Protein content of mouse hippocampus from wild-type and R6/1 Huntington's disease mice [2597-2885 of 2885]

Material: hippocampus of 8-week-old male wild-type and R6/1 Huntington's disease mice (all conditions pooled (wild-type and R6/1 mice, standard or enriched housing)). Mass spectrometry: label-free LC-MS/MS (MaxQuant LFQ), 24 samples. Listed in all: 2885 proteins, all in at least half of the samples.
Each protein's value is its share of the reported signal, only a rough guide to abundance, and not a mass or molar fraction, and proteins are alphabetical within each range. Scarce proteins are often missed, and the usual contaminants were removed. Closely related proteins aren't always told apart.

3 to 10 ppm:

| gene name | accession | protein name |
| --- | --- | --- |
| 2410002F23Rik | Q3TE80 | RIKEN cDNA 2410002F23 gene |
| Aacs | Q9D2R0 | Acetoacetyl-CoA synthetase |
| Abhd10 | Q6PE15 | Palmitoyl-protein thioesterase ABHD10, mitochondrial |
| Abhd14b | Q8VCR7 | Putative protein-lysine deacylase ABHD14B |
| Abhd3 | Q91ZH7 | Phospholipase ABHD3 |
| Acbd3 | Q8BMP6 | Golgi resident protein GCP60 |
| Ache | P21836 | Acetylcholinesterase |
| Acsl4 | Q9QUJ7 | Long-chain-fatty-acid--CoA ligase 4 |
| Akap12 | Q9WTQ5 | A-kinase anchor protein 12 |
| Anln | Q8K298 | Anillin |
| Anxa3 | O35639 | Annexin A3 |
| Apba2 | P98084 | Amyloid-beta A4 precursor protein-binding family A member 2 |
| Aplp2 | Q06335 | Amyloid beta precursor like protein 2 |
| Apool | Q78IK4 | MICOS complex subunit Mic27 |
| Arhgap12 | Q8C0D4 | Rho GTPase-activating protein 12 |
| Arhgap23 | Q69ZH9 | Rho GTPase-activating protein 23 |
| Arhgap26 | Q6ZQ82 | Rho GTPase-activating protein 26 |
| Arhgef11 | Q68FM7 | Rho guanine nucleotide exchange factor (GEF) 11 |
| Arhgef17 | Q80U35 | Rho guanine nucleotide exchange factor 17 |
| Arhgef6 | Q8K4I3 | Rho guanine nucleotide exchange factor 6 |
| Arvcf | P98203 | Splicing regulator ARVCF |
| Atg5 | Q99J83 | Autophagy protein 5 |
| Atp13a1 | Q9EPE9 | Endoplasmic reticulum transmembrane helix translocase |
| Babam1 | Q3UI43 | BRISC and BRCA1-A complex member 1 |
| Becn1 | O88597 | Beclin-1 |
| Brox | Q8K2Q7 | BRO1 domain-containing protein BROX |
| C1ql3/C1ql2 | Q9ESN4 | Complement C1q-like protein 3 |
| C2cd4c | Q5HZI2 | C2 calcium-dependent domain-containing protein 4C |
| C2cd5 | Q7TPS5 | C2 domain-containing protein 5 |
| Ca4 | Q64444 | Carbonic anhydrase 4 |
| Camsap1 | A2AHC3 | Calmodulin-regulated spectrin-associated protein 1 |
| Cavin1 | O54724 | Caveolae-associated protein 1 |
| Cbr4 | Q91VT4 | 3-oxoacyl-[acyl-carrier-protein] reductase |
| Cc2d1a | Q8K1A6 | Coiled-coil and C2 domain-containing protein 1A |
| Ccdc124 | Q9D8X2 | Coiled-coil domain-containing protein 124 |
| Ccdc136 | Q3TVA9 | Coiled-coil domain-containing protein 136 |
| Ccdc93 | Q7TQK5 | Coiled-coil domain-containing protein 93 |
| Cdc26 | Q99JP4 | Anaphase-promoting complex subunit CDC26 |
| Cdh10 | P70408 | Cadherin-10 |
| Cdipt | Q8VDP6 | CDP-diacylglycerol--inositol 3-phosphatidyltransferase |
| Cdkl5 | Q3UTQ8 | Cyclin-dependent kinase-like 5 |
| Cers1 | P27545 | Ceramide synthase 1 |
| Chkb | O55229 | Choline/ethanolamine kinase |
| Chmp7 | Q8R1T1 | Charged multivesicular body protein 7 |
| Chn1 | Q91V57 | N-chimaerin |
| Cisd3 | B1AR13 | CDGSH iron-sulfur domain-containing protein 3, mitochondrial |
| Clmn | Q8C5W0 | Calmin |
| Clvs2 | Q8BG92 | Clavesin-2 |
| Cnr1 | P47746 | Cannabinoid receptor 1 |
| Copg2 | Q9QXK3 | Coatomer subunit gamma-2 |
| Coq3 | Q8BMS4 | Ubiquinone biosynthesis O-methyltransferase, mitochondrial |
| Coq6 | Q8R1S0 | Ubiquinone biosynthesis monooxygenase COQ6, mitochondrial |
| Coro2a | Q8C0P5 | Coronin-2A |
| Cox17 | P56394 | Cytochrome c oxidase copper chaperone |
| Cryzl2 | Q3UNZ8 | Quinone oxidoreductase-like protein 2 |
| Csnk1a1 | Q8BK63 | Casein kinase I isoform alpha |
| Ctsa | P16675 | Lysosomal protective protein |
| D2hgdh | Q8CIM3 | D-2-hydroxyglutarate dehydrogenase, mitochondrial |
| Daam1 | Q8BPM0 | Disheveled-associated activator of morphogenesis 1 |
| Dctn5 | Q9QZB9 | Dynactin subunit 5 |
| Dctn6 | Q9WUB4 | Dynactin subunit 6 |
| Ddi2 | A2ADY9 | Protein DDI1 homolog 2 |
| Dhdh | Q9DBB8 | Trans-1,2-dihydrobenzene-1,2-diol dehydrogenase |
| Dip2a | Q8BWT5 | Disco-interacting protein 2 homolog A |
| Dmac2l | Q9CRA7 | ATP synthase subunit s, mitochondrial |
| Dmwd | Q08274 | Dystrophia myotonica WD repeat-containing protein |
| Dnajb1 | Q9QYJ3 | DnaJ homolog subfamily B member 1 |
| Dnajc7 | Q9QYI3 | DnaJ homolog subfamily C member 7 |
| Dnal1 | Q05A62 | Dynein axonemal light chain 1 |
| Dpp9 | Q8BVG4 | Dipeptidyl peptidase 9 |
| Drg1 | P32233 | Developmentally-regulated GTP-binding protein 1 |
| Dtx3 | Q80V91 | Probable E3 ubiquitin-protein ligase DTX3 |
| Dtymk | P97930 | Thymidylate kinase |
| Ecpas | Q6PDI5 | Proteasome adapter and scaffold protein ECM29 |
| Ecsit | Q9QZH6 | Evolutionarily conserved signaling intermediate in Toll pathway, mitochondrial |
| Ehbp1 | Q69ZW3 | EH domain-binding protein 1 |
| Eif2b5 | Q8CHW4 | Translation initiation factor eIF2B subunit epsilon |
| Elp3 | Q9CZX0 | Elongator complex protein 3 |
| Emc2 | Q9CRD2 | ER membrane protein complex subunit 2 |
| Emc7 | Q9EP72 | Endoplasmic reticulum membrane protein complex subunit 7 |
| Eml4 | Q3UMY5 | Echinoderm microtubule-associated protein-like 4 |
| Fam114a2 | Q8VE88 | Protein FAM114A2 |
| Fam120c | Q8C3F2 | Constitutive coactivator of PPAR-gamma-like protein 2 |
| Fam98a | Q3TJZ6 | Protein FAM98A |
| Fbxo22 | Q78JE5 | F-box only protein 22 |
| Fga | E9PV24 | Fibrinogen alpha chain |
| Fhit | O89106 | Bis(5'-adenosyl)-triphosphatase |
| Fibp | Q9JI19 | Acidic fibroblast growth factor intracellular-binding protein |
| Fntb | Q8K2I1 | Protein farnesyltransferase subunit beta |
| Fry | E9Q8I9 | Protein furry homolog |
| Gabra5 | Q8BHJ7 | Gamma-aminobutyric acid receptor subunit alpha-5 |
| Gfus | P23591 | GDP-L-fucose synthase |
| Gmppa | Q922H4 | Mannose-1-phosphate guanylyltransferase regulatory subunit alpha |
| Gnal | Q8CGK7 | Guanine nucleotide-binding protein G(olf) subunit alpha |
| Gnpda2 | Q9CRC9 | Glucosamine-6-phosphate deaminase 2 |
| Grk6 | O70293 | G protein-coupled receptor kinase 6 |
| Grm1 | P97772 | Metabotropic glutamate receptor 1 |
| Gtf2i | Q9ESZ8 | General transcription factor II-I |
| H1-1 | P43275 | Histone H1.1 |
| Hax1 | O35387 | HCLS1-associated protein X-1 |
| Hdac6 | Q9Z2V5 | Protein deacetylase HDAC6 |
| Heatr5b | Q8C547 | HEAT repeat-containing protein 5B |
| Hscb | Q8K3A0 | Iron-sulfur cluster co-chaperone protein HscB |
| Hspb1 | P14602 | Heat shock protein beta-1 |
| Ica1 | P97411 | Islet cell autoantigen 1 |
| Inf2 | Q0GNC1 | Inverted formin-2 |
| Isoc1 | Q91V64 | Isochorismatase domain-containing protein 1 |
| Itfg1 | Q99KW9 | T-cell immunomodulatory protein |
| Jup | Q02257 | Junction plakoglobin |
| Kcna4 | Q61423 | Potassium voltage-gated channel subfamily A member 4 |
| Khdrbs3 | Q9R226 | KH domain-containing, RNA-binding, signal transduction-associated protein 3 |
| Kit | P05532 | Mast/stem cell growth factor receptor Kit |
| Klhl22 | Q99JN2 | Kelch-like protein 22 |
| Lamp2 | P17047 | Lysosome-associated membrane glycoprotein 2 |
| Larp1 | Q6ZQ58 | La-related protein 1 |
| Letmd1 | Q924L1 | LETM1 domain-containing protein 1 |
| Lgi3 | Q8K406 | Leucine-rich repeat LGI family member 3 |
| Limch1 | Q3UH68 | LIM and calponin homology domains-containing protein 1 |
| Lin7b | O88951 | Protein lin-7 homolog B |
| Lsm14a | Q8K2F8 | Protein LSM14 homolog A |
| Luc7l3 | Q5SUF2 | Luc7-like protein 3 |
| Luzp1 | Q8R4U7 | Leucine zipper protein 1 |
| Lysmd2 | Q9D7V2 | LysM and putative peptidoglycan-binding domain-containing protein 2 |
| Macroh2a2 | Q8CCK0 | Core histone macro-H2A.2 |
| Map4k3 | Q99JP0 | Mitogen-activated protein kinase kinase kinase kinase 3 |
| Mbnl1/Mbnl2 | Q9JKP5 | Muscleblind-like protein 1 |
| Mcrip1 | Q3UGS4 | Mapk-regulated corepressor-interacting protein 1 |
| Memo1 | Q91VH6 | Protein MEMO1 |
| Metap1 | Q8BP48 | Methionine aminopeptidase 1 |
| Mfsd6 | Q8CBH5 | Major facilitator superfamily domain-containing protein 6 |
| Mlycd | Q99J39 | Malonyl-CoA decarboxylase, mitochondrial |
| Mobp | Q9D2P8 | Myelin-associated oligodendrocyte basic protein |
| Mogs | Q80UM7 | Mannosyl-oligosaccharide glucosidase |
| Mon2 | Q80TL7 | Protein MON2 homolog |
| Mpdu1 | Q9R0Q9 | Mannose-P-dolichol utilization defect 1 protein |
| Mrpl23 | O35972 | Large ribosomal subunit protein uL23m |
| Mrpl37 | Q921S7 | Large ribosomal subunit protein mL37 |
| Mrps9 | Q9D7N3 | Small ribosomal subunit protein uS9m |
| Mtap | Q9CQ65 | S-methyl-5'-thioadenosine phosphorylase |
| Mtmr12 | Q80TA6 | Myotubularin-related protein 12 |
| Mtmr2 | Q9Z2D1 | Phosphatidylinositol-3,5-bisphosphate 3-phosphatase MTMR2 |
| Mtmr7 | Q9Z2C9 | Phosphatidylinositol-3-phosphate phosphatase MTMR7 |
| Mtnd4 | P03911 | NADH-ubiquinone oxidoreductase chain 4 |
| Mtx3 | D3YTP3 | Metaxin 3 |
| Mvk | Q9R008 | Mevalonate kinase |
| Mybbp1a | Q7TPV4 | Myb-binding protein 1A |
| Naga | Q9QWR8 | Alpha-N-acetylgalactosaminidase |
| Ncoa7 | Q6DFV7 | Nuclear receptor coactivator 7 |
| Ndufaf4 | Q9D1H6 | NADH dehydrogenase [ubiquinone] 1 alpha subcomplex assembly factor 4 |
| Nlgn1 | Q99K10 | Neuroligin-1 |
| Nrbp2 | Q91V36 | Nuclear receptor-binding protein 2 |
| Nudt16 | Q6P3D0 | U8 snoRNA-decapping enzyme |
| Nup155 | Q99P88 | Nuclear pore complex protein Nup155 |
| Ogfr | Q99PG2 | Opioid growth factor receptor |
| Oxsr1 | Q6P9R2 | Serine/threonine-protein kinase OSR1 |
| Pafah1b3 | Q61205 | Platelet-activating factor acetylhydrolase IB subunit alpha1 |
| Parp1 | P11103 | Poly [ADP-ribose] polymerase 1 |
| Pbdc1 | Q9D0B6 | Protein PBDC1 |
| Pcnp | Q6P8I4 | PEST proteolytic signal-containing nuclear protein |
| Pde10a | Q8CA95 | cAMP and cAMP-inhibited cGMP 3',5'-cyclic phosphodiesterase 10A |
| Pex14 | Q9R0A0 | Peroxisomal membrane protein PEX14 |
| Phaf1 | Q922R1 | Phagosome assembly factor 1 |
| Phf5a | P83870 | PHD finger-like domain-containing protein 5A |
| Pigk | Q9CXY9 | GPI-anchor transamidase |
| Pip4p2 | Q9CZX7 | Type 2 phosphatidylinositol 4,5-bisphosphate 4-phosphatase |
| Plxnb2 | B2RXS4 | Plexin-B2 |
| Ppp1r8 | Q8R3G1 | Nuclear inhibitor of protein phosphatase 1 |
| Ppp2r2c | Q8BG02 | Serine/threonine-protein phosphatase 2A 55 kDa regulatory subunit B gamma isoform |
| Pptc7 | Q6NVE9 | Protein phosphatase PTC7 homolog |
| Pqbp1 | Q91VJ5 | Polyglutamine-binding protein 1 |
| Prelid3a | Q8VE85 | PRELI domain containing protein 3A |
| Prex1 | Q69ZK0 | Phosphatidylinositol 3,4,5-trisphosphate-dependent Rac exchanger 1 protein |
| Prkaa1 | Q5EG47 | 5'-AMP-activated protein kinase catalytic subunit alpha-1 |
| Prkra | Q9WTX2 | Interferon-inducible double-stranded RNA-dependent protein kinase activator A |
| Prps2 | Q9CS42 | Ribose-phosphate pyrophosphokinase 2 |
| Prr7 | Q3V0I2 | Proline-rich protein 7 |
| Ptbp1 | P17225 | Polypyrimidine tract-binding protein 1 |
| Ptpn1 | P35821 | Tyrosine-protein phosphatase non-receptor type 1 |
| Ptpre | P49446 | Receptor-type tyrosine-protein phosphatase epsilon |
| Ptrhd1 | D3Z4S3 | Putative peptidyl-tRNA hydrolase PTRHD1 |
| Rab27b | Q99P58 | Ras-related protein Rab-27B |
| Rab6a | P35279 | Ras-related protein Rab-6A |
| Rae1 | Q8C570 | mRNA export factor |
| Ralbp1 | Q62172 | RalA-binding protein 1 |
| Ranbp9 | P69566 | Ran-binding protein 9 |
| Rasa1 | E9PYG6 | RAS p21 protein activator 1 |
| Rasal2 | D3YUS5 | RAS protein activator-like 2 |
| Rell2 | Q8BRJ3 | RELT-like protein 2 |
| Rfk | Q8CFV9 | Riboflavin kinase |
| Rims2 | Q9EQZ7 | Regulating synaptic membrane exocytosis protein 2 |
| RO60 | O08848 | RNA-binding protein Ro60 |
| Rpl22l1 | Q9D7S7 | Ribosomal protein eL22-like 1 |
| Rprd1a/Rprd1b | Q8VDS4 | Regulation of nuclear pre-mRNA domain-containing protein 1A |
| Rps21 | Q9CQR2 | Small ribosomal subunit protein eS21 |
| Rras | P10833 | Ras-related protein R-Ras |
| Sar1b | Q9CQC9 | Small COPII coat GTPase SAR1B |
| Sart3 | Q9JLI8 | Spliceosome associated factor 3, U4/U6 recycling protein |
| Selenof | Q9ERR7 | Selenoprotein F |
| Serinc1 | Q9QZI8 | Serine incorporator 1 |
| Serpinh1 | P19324 | Serpin H1 |
| Sestd1 | Q80UK0 | SEC14 domain and spectrin repeat-containing protein 1 |
| Setd3 | Q91WC0 | Actin-histidine N-methyltransferase |
| Shfl | Q8CAK3 | Shiftless antiviral inhibitor of ribosomal frameshifting protein homolog |
| Sirt5 | Q8K2C6 | NAD-dependent protein deacylase sirtuin-5, mitochondrial |
| Slc17a6 | Q8BLE7 | Vesicular glutamate transporter 2 |
| Slc2a13 | Q3UHK1 | Proton myo-inositol cotransporter |
| Slc44a2 | Q8BY89 | Choline transporter-like protein 2 |
| Slc4a3 | P16283 | Anion exchange protein 3 |
| Slc6a9 | P28571 | Sodium- and chloride-dependent glycine transporter 1 |
| Slc7a8 | Q9QXW9 | Large neutral amino acids transporter small subunit 2 |
| Slitrk5 | Q810B7 | SLIT and NTRK-like protein 5 |
| Smu1 | Q3UKJ7 | WD40 repeat-containing protein SMU1 |
| Smyd5 | Q3TYX3 | Protein-lysine N-trimethyltransferase SMYD5 |
| Snrpa1 | P57784 | U2 small nuclear ribonucleoprotein A' |
| Snrpn/Snrpb | P63163 | Small nuclear ribonucleoprotein-associated protein N |
| Snx16 | Q8C080 | Sorting nexin-16 |
| Sorl1 | O88307 | Sortilin-related receptor |
| Spryd7 | Q3TFQ1 | SPRY domain-containing protein 7 |
| Stat3 | P42227 | Signal transducer and activator of transcription 3 |
| Stim2 | P83093 | Stromal interaction molecule 2 |
| Stk25 | Q9Z2W1 | Serine/threonine-protein kinase 25 |
| Stxbp3 | Q60770 | Syntaxin-binding protein 3 |
| Supv3l1 | Q80YD1 | ATP-dependent RNA helicase SUPV3L1, mitochondrial |
| Synj2bp | Q9D6K5 | Synaptojanin-2-binding protein |
| Tanc1 | Q0VGY8 | Protein TANC1 |
| Taok2 | A0A1L1SSV8 | Serine/threonine-protein kinase TAO2 |
| Tbcd | Q8BYA0 | Tubulin-specific chaperone D |
| Tcerg1 | Q8CGF7 | Transcription elongation regulator 1 |
| Tcp11l1 | Q8BTG3 | T-complex protein 11-like protein 1 |
| Them6 | Q80ZW2 | Protein THEM6 |
| Thsd7a | Q69ZU6 | Thrombospondin type-1 domain-containing protein 7A |
| Tia1 | P52912 | Cytotoxic granule associated RNA binding protein TIA1 |
| Timm22 | Q9CQ85 | Mitochondrial import inner membrane translocase subunit Tim22 |
| Tmem126a | Q9D8Y1 | Transmembrane protein 126A |
| Tmem178b | M0QWJ9 | Transmembrane protein 178B |
| Tmem201 | A2A8U2 | Transmembrane protein 201 |
| Tomm40l | Q9CZR3 | Mitochondrial import receptor subunit TOM40B |
| Trp53i11 | Q4QQM4 | Tumor protein p53-inducible protein 11 |
| Tsnax | Q9QZE7 | Translin-associated protein X |
| Tsr2 | Q8C8T8 | Pre-rRNA-processing protein TSR2 homolog |
| Ttr | P07309 | Transthyretin |
| Tusc3 | Q8BTV1 | Dolichyl-diphosphooligosaccharide--protein glycosyltransferase subunit TUSC3 |
| Uap1l1 | Q3TW96 | UDP-N-acetylhexosamine pyrophosphorylase-like protein 1 |
| Ube2f | Q9CY34 | NEDD8-conjugating enzyme UBE2F |
| Ube2j1 | Q9JJZ4 | Ubiquitin-conjugating enzyme E2 J1 |
| Ube2z | Q3UE37 | Ubiquitin-conjugating enzyme E2 Z |
| Ubxn4 | Q8VCH8 | UBX domain-containing protein 4 |
| Uqcc1 | Q9CWU6 | Ubiquinol-cytochrome c reductase complex assembly factor 1 |
| Usp10 | P52479 | Ubiquitin carboxyl-terminal hydrolase 10 |
| Usp24 | B1AY13 | Ubiquitin carboxyl-terminal hydrolase 24 |
| Usp4 | P35123 | Ubiquitin carboxyl-terminal hydrolase 4 |
| Vamp7 | P70280 | Vesicle-associated membrane protein 7 |
| Vps25 | Q9CQ80 | Vacuolar protein-sorting-associated protein 25 |
| Vps26c | O35075 | Vacuolar protein sorting-associated protein 26C |
| Vps33a | Q9D2N9 | Vacuolar protein sorting-associated protein 33A |
| Vps35l | Q8BWQ6 | VPS35 endosomal protein-sorting factor-like |
| Vps37c | Q8R105 | Vacuolar protein sorting-associated protein 37C |
| Vps4b | P46467 | Vacuolar protein sorting-associated protein 4B |
| Vwa8 | Q8CC88 | von Willebrand factor A domain-containing protein 8 |
| Xpo5 | Q924C1 | Exportin-5 |
| Xrn2 | Q9DBR1 | 5'-3' exoribonuclease 2 |
| Ythdf3 | Q8BYK6 | YTH domain-containing family protein 3 |
| Zdhhc5 | Q8VDZ4 | Palmitoyltransferase ZDHHC5 |
| Znf326 | O88291 | DBIRD complex subunit ZNF326 |
| Znrd2 | P56873 | Protein ZNRD2 |

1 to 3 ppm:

| symbol | accession | protein name |
| --- | --- | --- |
| 2310061I04Rik | B8JJ66 | RIKEN cDNA 2310061I04 gene |
| Abcf1 | Q6P542 | ATP-binding cassette sub-family F member 1 |
| Aldh3b1/Aldh3b3 | Q80VQ0 | Aldehyde dehydrogenase family 3 member B1 |
| Brinp2 | Q6DFY8 | BMP/retinoic acid-inducible neural-specific protein 2 |
| Chga | P26339 | Chromogranin-A |
| Dhx36 | Q8VHK9 | ATP-dependent DNA/RNA helicase DHX36 |
| Evi5l | H3BL92 | Ecotropic viral integration site 5-like |
| Fxn | O35943 | Frataxin, mitochondrial |
| Gprin3 | Q8BWS5 | G protein-regulated inducer of neurite outgrowth 3 |
| Map2k7 | Q8CE90 | Dual specificity mitogen-activated protein kinase kinase 7 |
| Minpp1 | Q9Z2L6 | Multiple inositol polyphosphate phosphatase 1 |
| Mmab | Q9D273 | Corrinoid adenosyltransferase MMAB |
| Osbpl10/Osbpl11 | S4R1M9 | Oxysterol-binding protein-related protein 10 |
| Ptpn5 | P54830 | Tyrosine-protein phosphatase non-receptor type 5 |
| RNF11 | Q9Y3C5 | RING finger protein 11 |
| Scyl2 | Q8CFE4 | SCY1-like protein 2 |
| Shoc2 | O88520 | Leucine-rich repeat protein SHOC-2 |
| Sphk2 | Q9JIA7 | Sphingosine kinase 2 |
| Spire1 | Q52KF3 | Protein spire homolog 1 |
| Stx8 | O88983 | Syntaxin-8 |
| Tsc1 | Q9EP53 | Hamartin |
| Wdr82 | Q8BFQ4 | WD repeat-containing protein 82 |
| Znf428 | Q8C1M2 | Zinc finger protein 428 |
| Zyg11b | Q3UFS0 | Protein zyg-11 homolog B |